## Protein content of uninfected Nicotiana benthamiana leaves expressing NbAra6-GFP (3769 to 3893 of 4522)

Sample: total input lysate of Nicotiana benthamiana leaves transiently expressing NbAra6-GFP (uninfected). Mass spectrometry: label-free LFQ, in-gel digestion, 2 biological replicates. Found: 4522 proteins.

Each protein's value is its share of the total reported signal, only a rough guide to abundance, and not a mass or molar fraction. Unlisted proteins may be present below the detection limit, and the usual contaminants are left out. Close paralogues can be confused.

3769. exocyst complex component SEC3A (XP_016492734.1) (NbD046015.1) — 3 ppm
3770. uncharacterized protein LOC107776877 (XP_016452308.1) (NbE44071279.1) — 3 ppm, found in 1 of 2
3771. uncharacterized protein LOC107810895 isoform X2 (XP_016491216.1) (NbE05068203.1) — 3 ppm, found in 1 of 2
3772. chlorophyll a-b binding protein of LHCII type 1 isoform X2 (XP_019239227.1) (NbD002651.1) — 3 ppm, found in 1 of 2
3773. probable eukaryotic translation initiation factor 5-1 (XP_016500002.1) (NbE05067263.1) — 3 ppm
3774. bifunctional L-3-cyanoalanine synthase/cysteine synthase 1, mitochondrial (XP_019252196.1) (NbD032037.1) — 3 ppm, found in 1 of 2
3775. probable protein phosphatase 2C 76 isoform X2 (XP_019243418.1) (NbD004880.1) — 3 ppm
3776. probable leucine-rich repeat receptor-like protein kinase At1g35710 (XP_016475997.1) (NbD014659.1) — 3 ppm
3777. uncharacterized protein LOC109233205 (XP_019254533.1) (NbD011414.1) — 3 ppm, found in 1 of 2
3778. 3-ketoacyl-CoA synthase 3-like (XP_016508721.1) (NbD037503.1) — 3 ppm
3779. glyceraldehyde-3-phosphate dehydrogenase GAPCP2, chloroplastic-like (XP_019260465.1) (NbE03060955.1) — 3 ppm, found in 1 of 2
3780. histone H2B-like (XP_016513043.1) (NbE03062375.1) — 3 ppm, found in 1 of 2
3781. 29 kDa ribonucleoprotein B, chloroplastic (XP_009781652.1) (NbD029792.1) — 2.9 ppm, found in 1 of 2
3782. Partial, ribosome-binding ATPase YchF-like (XP_016468284.1) (NbD015663.1) — 2.9 ppm, found in 1 of 2
3783. potassium transporter 4-like (XP_009771182.1) (NbD045674.1) — 2.9 ppm, found in 1 of 2
3784. soluble inorganic pyrophosphatase PPA1 isoform X1 (XP_016478318.1) (NbD050522.1) — 2.9 ppm, found in 1 of 2
3785. proline iminopeptidase-like isoform X1 (XP_016487155.1) (NbD044481.1) — 2.9 ppm, found in 1 of 2
3786. proteasome subunit beta type-3-A-like isoform X4 (XP_016479605.1) (NbE03054344.1) — 2.9 ppm, found in 1 of 2
3787. 60S ribosomal protein L17-1 (XP_019243458.1) (NbD046638.1) — 2.9 ppm, found in 1 of 2
3788. uncharacterized protein DDB_G0275933 (XP_019238465.1) (NbE03058185.1) — 2.9 ppm, found in 1 of 2
3789. uncharacterized protein LOC109241177 (XP_019263441.1) (NbD049526.1) — 2.9 ppm, found in 1 of 2
3790. internal alternative NAD(P)H-ubiquinone oxidoreductase A1, mitochondrial isoform X1 (XP_016465061.1) (NbD034839.1) — 2.9 ppm, found in 1 of 2
3791. uncharacterized protein LOC109241664 (XP_019263969.1) (NbE44072413.1) — 2.9 ppm, found in 1 of 2
3792. uncharacterized protein LOC107768592 isoform X1 (XP_016443201.1) (NbD032661.1) — 2.9 ppm, found in 1 of 2
3793. ribonuclease 2-like isoform X1 (XP_019259890.1) (NbE44070749.1) — 2.9 ppm, found in 1 of 2
3794. secretory carrier-associated membrane protein 2-like (XP_009776222.1) (NbD031807.1) — 2.9 ppm, found in 1 of 2
3795. 1-(5-phosphoribosyl)-5-[(5-phosphoribosylamino)methylideneamino] imidazole-4-carboxamide isomerase, chloroplastic-like (XP_016503172.1) (NbD028851.1) — 2.9 ppm, found in 1 of 2
3796. alpha,alpha-trehalose-phosphate synthase (NbD016145.1) — 2.9 ppm
3797. oxalate--CoA ligase-like (XP_016459768.1) (NbD042083.1) — 2.9 ppm, found in 1 of 2
3798. 60S ribosomal protein L13a-4-like (XP_016511381.1) (NbE03055861.1) — 2.9 ppm, found in 1 of 2
3799. uncharacterized protein LOC109239400 (XP_019261503.1) (NbD041722.1) — 2.9 ppm, found in 1 of 2
3800. 1,4-alpha-glucan-branching enzyme 2-2, chloroplastic/amyloplastic-like isoform X1 (XP_009796283.1) (NbE05067016.1) — 2.9 ppm, found in 1 of 2
3801. inner membrane protein PPF-1, chloroplastic-like (XP_016506331.1) (NbD013871.1) — 2.9 ppm, found in 1 of 2
3802. uncharacterized protein LOC109233205 (XP_019254533.1) (NbD007541.1) — 2.9 ppm, found in 1 of 2
3803. subtilisin-like protease SBT3.17 (XP_019260040.1) (NbD033608.1) — 2.9 ppm, found in 1 of 2
3804. uncharacterized protein LOC109235626 (XP_019257348.1) (NbD006030.1) — 2.9 ppm, found in 1 of 2
3805. solute carrier family 25 member 44-like isoform X1 (XP_016487397.1) (NbD008814.1) — 2.9 ppm, found in 1 of 2
3806. choline-phosphate cytidylyltransferase 1-like (XP_016455681.1) (NbD013559.1) — 2.9 ppm, found in 1 of 2
3807. uncharacterized protein LOC109235516 isoform X1 (XP_019257205.1) (NbD017821.1) — 2.9 ppm, found in 1 of 2
3808. uncharacterized protein LOC107830650 (XP_016513758.1) (NbD030830.1) — 2.9 ppm, found in 1 of 2
3809. PRA1 family protein A1-like (XP_016465006.1) (NbD032109.1) — 2.9 ppm, found in 1 of 2
3810. mitogen-activated protein kinase homolog MMK2 (XP_019246734.1) (NbD039104.1) — 2.9 ppm, found in 1 of 2
3811. triose phosphate/phosphate translocator, non-green plastid, chloroplastic-like (XP_019235362.1) (NbE05067378.1) — 2.8 ppm
3812. apoptotic chromatin condensation inducer in the nucleus-like isoform X2 (XP_016456974.1) (NbD036434.1) — 2.8 ppm, found in 1 of 2
3813. papain-like cysteine proteinase 7 (AQQ13386.1) (NbD010880.1) — 2.8 ppm, found in 1 of 2
3814. DNA-directed RNA polymerases II, IV and V subunit 12 (XP_019226352.1) (NbE05064673.1) — 2.8 ppm, found in 1 of 2
3815. beta-galactosidase 15-like (XP_009790181.1) (NbE03056803.1) — 2.8 ppm, found in 1 of 2
3816. histone deacetylase complex subunit SAP18-like (XP_019256749.1) (NbD036705.1) — 2.8 ppm, found in 1 of 2
3817. uncharacterized protein LOC109207765 (XP_019226295.1) (NbD016031.1) — 2.8 ppm, found in 1 of 2
3818. peptidyl-prolyl cis-trans isomerase CYP28, chloroplastic (XP_019256023.1) (NbD036915.1) — 2.8 ppm, found in 1 of 2
3819. transmembrane protein 147 (XP_016515574.1) (NbD002314.1) — 2.8 ppm, found in 1 of 2
3820. dynein light chain LC6, flagellar outer arm (XP_019231392.1) (NbD039849.1) — 2.8 ppm, found in 1 of 2
3821. SAL1 phosphatase-like (XP_019245664.1) (NbD012890.1) — 2.8 ppm, found in 1 of 2
3822. aldose 1-epimerase-like isoform X5 (XP_009779456.1) (NbD010655.1) — 2.8 ppm
3823. DEAD-box ATP-dependent RNA helicase 20 (XP_009625322.1) (NbD053006.1) — 2.8 ppm
3824. S-norcoclaurine synthase 1-like (XP_019231098.1) (NbD053272.1) — 2.8 ppm, found in 1 of 2
3825. NAD(P)H-quinone oxidoreductase subunit L, chloroplastic-like (XP_016491319.1) (NbD039787.1) — 2.8 ppm, found in 1 of 2
3826. uncharacterized oxidoreductase At1g06690, chloroplastic (XP_009602220.1) (NbD006010.1) — 2.8 ppm, found in 1 of 2
3827. uncharacterized protein LOC109205679 (XP_019223967.1) (NbD037971.1) — 2.8 ppm, found in 1 of 2
3828. calcium-dependent protein kinase 1-like (XP_019243591.1) (NbD023061.1) — 2.7 ppm, found in 1 of 2
3829. uncharacterized protein LOC107762835 isoform X1 (XP_016436718.1) (NbD035333.1) — 2.7 ppm
3830. alpha-galactosidase 3-like (XP_016455884.1) (NbD043726.1) — 2.7 ppm, found in 1 of 2
3831. ras-related protein RABA1f (XP_019249444.1) (NbE03059190.1) — 2.7 ppm, found in 1 of 2
3832. probable alkaline/neutral invertase D (XP_019266844.1) (NbD049159.1) — 2.7 ppm
3833. Partial, ribosomal protein L5 (mitochondrion) (YP_173369.1) (NbD020576.1) — 2.7 ppm, found in 1 of 2
3834. uncharacterized protein LOC109229140 (XP_019250019.1) (NbD004730.1) — 2.7 ppm, found in 1 of 2
3835. signal recognition particle subunit SRP68-like (XP_016490762.1) (NbD047116.1) — 2.7 ppm, found in 1 of 2
3836. probable voltage-gated potassium channel subunit beta (XP_019262513.1) (NbD007410.1) — 2.7 ppm, found in 1 of 2
3837. uncharacterized protein LOC109215565 (XP_019235202.1) (NbD021679.1) — 2.7 ppm, found in 1 of 2
3838. uncharacterized protein LOC107828654, partial (XP_016511491.1) (NbD036260.1) — 2.7 ppm, found in 1 of 2
3839. eukaryotic translation initiation factor 4A (ALJ94093.1) (NbD003818.1) — 2.7 ppm
3840. betaine aldehyde dehydrogenase, chloroplastic-like (XP_016448154.1) (NbD038877.1) — 2.7 ppm
3841. lysosomal Pro-X carboxypeptidase isoform X1 (XP_019258786.1) (NbD011965.1) — 2.7 ppm, found in 1 of 2
3842. putative prolyl-tRNA synthetase associated domain-containing protein 1 (XP_019247710.1) (NbD009561.2) — 2.7 ppm, found in 1 of 2
3843. uncharacterized protein At4g13200, chloroplastic-like (XP_016512292.1) (NbE05065827.1) — 2.7 ppm, found in 1 of 2
3844. splicing factor 3B subunit 3-like (XP_019263790.1) (NbD052404.1) — 2.7 ppm, found in 1 of 2
3845. nascent polypeptide-associated complex subunit alpha-like protein 2 (XP_019227180.1) (NbE03059126.1) — 2.7 ppm, found in 1 of 2
3846. uncharacterized protein LOC109234414 (XP_019255940.1) (NbD034290.1) — 2.7 ppm, found in 1 of 2
3847. uncharacterized protein LOC107791554 (XP_016469124.1) (NbD030143.1) — 2.6 ppm, found in 1 of 2
3848. ruvB-like protein 1 (XP_016506574.1) (NbD047233.1) — 2.6 ppm, found in 1 of 2
3849. clade XVI lectin receptor kinase (AKV93701.1) (NbD009375.1) — 2.6 ppm, found in 1 of 2
3850. phosphopantetheine adenylyltransferase-like (XP_016462401.1) (NbD050980.1) — 2.6 ppm, found in 1 of 2
3851. thioredoxin H9-like (XP_019231349.1) (NbD040155.1) — 2.6 ppm, found in 1 of 2
3852. trafficking protein particle complex subunit 3-like (XP_019251764.1) (NbD028753.1) — 2.6 ppm, found in 1 of 2
3853. protein disulfide-isomerase-like (XP_009786036.1) (NbD023060.1) — 2.6 ppm, found in 1 of 2
3854. apolipoprotein A-I-like (XP_019227464.1) (NbD013867.1) — 2.6 ppm, found in 1 of 2
3855. uncharacterized protein LOC107797670 isoform X1 (XP_016476065.1) (NbD030146.1) — 2.6 ppm, found in 1 of 2
3856. autophagy-related protein 8f-like (XP_016452047.1) (NbD023849.1) — 2.6 ppm, found in 1 of 2
3857. dolichyl-diphosphooligosaccharide--protein glycosyltransferase 48 kDa subunit-like (XP_019243460.1) (NbD008535.1) — 2.6 ppm
3858. coatomer subunit gamma-like (XP_019250109.1) (NbD037512.1) — 2.6 ppm, found in 1 of 2
3859. probable glucan 1,3-alpha-glucosidase (XP_019246177.1) (NbD029411.1) — 2.6 ppm
3860. syntaxin-61-like (XP_016456480.1) (NbD003475.1) — 2.6 ppm, found in 1 of 2
3861. GTP cyclohydrolase II/3,4-dihydroxy-2-butanone 4-phosphate synthase (BAJ09646.1) (NbD040120.1) — 2.6 ppm, found in 1 of 2
3862. peptidyl-prolyl cis-trans isomerase FKBP20-1-like (XP_016493575.1) (NbD028896.1) — 2.6 ppm, found in 1 of 2
3863. probable inactive ATP-dependent zinc metalloprotease FTSHI 1, chloroplastic (XP_019235303.1) (NbD036878.1) — 2.6 ppm, found in 1 of 2
3864. anthocyanidin reductase-like (XP_016470701.1) (NbD006870.1) — 2.6 ppm, found in 1 of 2
3865. translation machinery-associated protein 22-like (XP_016471196.1) (NbD052606.1) — 2.6 ppm, found in 1 of 2
3866. alpha-dioxygenase 1-like (XP_016485711.1) (NbD029904.1) — 2.6 ppm
3867. DCC family protein At1g52590, chloroplastic-like (XP_016447398.1) (NbD026656.1) — 2.5 ppm, found in 1 of 2
3868. uncharacterized protein LOC107784855 (XP_016461530.1) (NbE03060117.1) — 2.5 ppm
3869. probable ADP-ribosylation factor GTPase-activating protein AGD6 (XP_016492865.1) (NbD006163.1) — 2.5 ppm, found in 1 of 2
3870. beta-ureidopropionase (XP_019255474.1) (NbD015644.1) — 2.5 ppm
3871. Partial, 60S ribosomal protein L7-2-like (XP_019232811.1) (NbD045423.1) — 2.5 ppm, found in 1 of 2
3872. long chain acyl-CoA synthetase 2 (XP_019262646.1) (NbD035817.1) — 2.5 ppm
3873. scopoletin glucosyltransferase (XP_016509517.1) (NbD048828.1) — 2.5 ppm, found in 1 of 2
3874. uncharacterized protein LOC104087865 (XP_009590732.2) (NbD039964.1) — 2.5 ppm, found in 1 of 2
3875. eukaryotic translation initiation factor 5B-like (XP_016475260.1) (NbE03060263.1) — 2.5 ppm, found in 1 of 2
3876. eukaryotic translation initiation factor 4E-1-like (XP_009768020.1) (NbD021201.1) — 2.5 ppm, found in 1 of 2
3877. molybdate-anion transporter-like (XP_016455278.1) (NbD037232.1) — 2.5 ppm
3878. DNA-directed RNA polymerases II, IV and V subunit 3-like (XP_016515314.1) (NbD051097.1) — 2.5 ppm, found in 1 of 2
3879. PGR5-like protein 1A, chloroplastic (XP_009615125.1) (NbD050640.1) — 2.5 ppm, found in 1 of 2
3880. protein HGH1 homolog isoform X3 (XP_016479087.1) (NbE44073636.1) — 2.5 ppm, found in 1 of 2
3881. indole-3-glycerol phosphate synthase, chloroplastic-like (XP_009795959.1) (NbD033327.1) — 2.5 ppm, found in 1 of 2
3882. uncharacterized protein LOC107790898 (XP_016468357.1) (NbD024131.1) — 2.5 ppm, found in 1 of 2
3883. DUF21 domain-containing protein At4g14240-like (XP_019253486.1) (NbD030631.1) — 2.5 ppm
3884. uncharacterized protein LOC104097119 (XP_009601937.1) (NbD012090.1) — 2.5 ppm, found in 1 of 2
3885. abscisic acid receptor PYR1-like (XP_019258442.1) (NbD001180.1) — 2.5 ppm, found in 1 of 2
3886. uncharacterized protein LOC109238065 isoform X1 (XP_019260035.1) (NbD006170.1) — 2.5 ppm, found in 1 of 2
3887. heavy metal-associated isoprenylated plant protein 39-like (XP_019251478.1) (NbE03056226.1) — 2.5 ppm, found in 1 of 2
3888. ultraviolet-B receptor UVR8-like (XP_019266144.1) (NbD044237.1) — 2.5 ppm, found in 1 of 2
3889. ATP-dependent 6-phosphofructokinase 6-like (XP_019252558.1) (NbD009352.1) — 2.5 ppm, found in 1 of 2
3890. malonate--CoA ligase-like (XP_009786717.1) (NbE44073485.1) — 2.5 ppm
3891. probable protein phosphatase 2C 10 isoform X1 (XP_019249944.1) (NbD016250.1) — 2.5 ppm, found in 1 of 2
3892. DNA gyrase B subunit (AAR07943.1) (NbD028180.1) — 2.4 ppm
3893. microsomal glutathione S-transferase 3-like (XP_016468433.1) (NbD039178.1) — 2.4 ppm, found in 1 of 2